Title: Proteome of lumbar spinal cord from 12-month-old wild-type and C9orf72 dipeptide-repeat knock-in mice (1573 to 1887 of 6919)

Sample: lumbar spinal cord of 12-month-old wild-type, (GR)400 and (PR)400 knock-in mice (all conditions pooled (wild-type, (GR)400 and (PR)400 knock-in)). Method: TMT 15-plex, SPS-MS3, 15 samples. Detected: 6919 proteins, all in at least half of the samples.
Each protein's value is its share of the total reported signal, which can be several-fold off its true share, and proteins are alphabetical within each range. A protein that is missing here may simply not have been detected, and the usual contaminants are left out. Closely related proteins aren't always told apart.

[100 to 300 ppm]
* Abcb9
* Acads
* Adcy9
* Aimp2
* Anxa3
* Apmap
* Armc1
* Btbd17
* Camk2a
* Ccar2
* Cda
* Copb2
* Ctps2
* Ctsb
* Eif4g1
* Erp44
* Exoc7
* Flii
* Hnrnpab
* Impdh2
* Jam3
* Naa50
* Nacad
* Npc2
* Nt5c3a
* Oga
* Phkb
* Plxnb1
* Pmpcb
* Pnp
* Ppp1r21
* Psma4
* Rapgef4
* Rplp2
* Sema7a
* Slc8a1
* Smarcc2
* Srsf4
* Stat1
* Vps11

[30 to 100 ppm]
* Abca2
* Abcb7
* Abhd10
* Abraxas2
* Acad8
* Acbd6
* Acot1/Acot3
* Actr10
* Actr3b
* Acyp1
* Adgrl3
* Adprh
* Agfg1
* Ahi1
* Aip
* Ak2
* Anxa4
* Apool
* Appl1
* Arhgap21
* Arhgef1
* Arl3
* Arpc2
* Arpc3
* Asap1
* Atox1
* Atp5pf
* Atxn2
* Bcas3
* Birc6
* Cacna2d3
* Cacybp
* Calm3/Calm2/Calm1/…
* Capza1
* Cav1
* Cavin2
* Ccdc22
* Ccdc88a
* Ccdc92
* Ccp110
* Cd82
* Cdh13
* Chid1
* Chp1
* Ciapin1
* Cisd2
* Ckm
* Clu
* Cmpk2
* Col14a1
* Comt
* Comtd1
* Coro6
* Cpeb3
* Cpne1
* Cpne4
* Cpsf6
* Crk
* Crot
* Cryzl2
* Csk
* Csnk2a2
* Cul4b
* Dazap1
* Dbt
* Ddx6
* Dhx15
* Dhx30
* Dnpep
* Dock1
* Dock10
* Dock7
* Dpysl4
* Drg2
* Dtna
* Ehd2
* Eif2a
* Eif2s1
* Eif3h
* Eif3i
* Eif3m
* Eif4a3
* Emc1
* Ensa
* Entpd2
* Epdr1
* Epm2aip1
* Epn2
* Eps15
* Exoc1
* Fam114a2
* FAM120A
* Fam177a1
* Farsa
* Fgg
* Fkbp2
* Fn3k
* Fn3krp
* Frmd8
* Fus
* Fyn
* Gaa
* Gabarapl2
* Gad2
* Gale
* Gapvd1
* Gatm
* Gcc2
* Gmds
* Gpt2
* Grb2
* Grk2
* Gsk3a
* Gstt1
* Gucy1b1
* Guk1
* Hacd2
* Hacd3
* Haghl
* Hap1
* Hist1h2af/Hist1h2ap/Hist1h2ao/…
* Hmgcs1
* Hnrnph1
* Hnrnph2
* Hsd17b11
* Htra2
* Il1rap
* Ilk
* Inpp5a
* Iscu
* Katnal1
* Kctd16
* Kif3a
* Kyat1
* Lama1
* Lancl1
* Lancl2
* Lima1
* Limch1
* Limk1
* Lpp
* Lrrc40
* Lrrc47
* Macrod1
* Map1s
* Map2k2
* Marcks
* Mcam
* Mical3
* Mpdz
* Mrpl12
* Mrrf
* Mt1
* Mylk
* Myo1b
* Myo1e
* Nckipsd
* Necap1
* Nek7
* Nes
* Nherf2
* Niban2
* Nit2
* Nomo1
* Nrbp1
* Nudt2
* Pam
* Pank4
* Pcp4l1
* Pdap1
* Pdcd6
* Pde1b
* Pdia6
* Pdlim5
* Pdp1
* Pepd
* Pex14
* Pex5l
* Pfdn5
* Phldb1
* Phospho1
* Pip4k2b
* Pip5k1c
* Pitpnc1
* Pitpnm1
* Plpp3
* Pmpca
* Ppp1r12c
* Ppp6c
* Prnp
* Prodh
* Prpf8
* Prpsap1
* Psd3
* Psip1
* Psmb7
* Psmd6
* Psmd7
* Ptbp1
* Ptpn23
* Puf60
* Rabep2
* Rabgap1
* Rap1b
* Reep1
* Reps1
* Rnpep
* Rogdi
* Rpl12
* Rpl18a
* Rpl27
* Rpl27a
* Rpl28
* Rpl35a
* Rps6ka5
* Rras
* Ruvbl2
* S100b
* Sdcbp
* Sec13
* Sec23ip
* Sec62
* Set
* Sf3a1
* Sf3b1
* Sf3b3
* Sipa1l1
* Slc1a3
* Slc25a46
* Slc39a12
* Slc4a10
* Slc6a9
* Snrnp70
* Snu13
* Snx27
* Snx3
* Snx4
* Spta1
* Srgap2
* Sri
* Srsf1
* Stat3
* Stk24
* Stxbp5
* Sub1
* Sv2b
* Sv2c
* Syn3
* Synrg
* Tbc1d15
* Tbc1d5
* Tbcd
* Tex2
* Tgfbi
* Tigar
* Tmem11
* Tmem65
* Tmx3
* Tpt1
* Trappc10
* Trio
* Tsc2
* Tsnax
* Txndc5
* Uba3
* Ube2k
* Ube3a
* Ubqln2
* Ubxn1
* Ufd1
* Vps33b
* Vps53
* Washc5
* Wnk2
* Xpo7